== Coatomer subunit gamma (COPG2), Macaca fascicularis ==

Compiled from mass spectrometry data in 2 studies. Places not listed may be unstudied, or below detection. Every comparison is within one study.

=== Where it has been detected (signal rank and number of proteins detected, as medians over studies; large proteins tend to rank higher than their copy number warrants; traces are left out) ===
liver	rank 2700 of 4300 (1 study)
cerebral cortex	rank 3600 of 5300 (1 study)
spinal cord	rank 3500 of 5200 (1 study)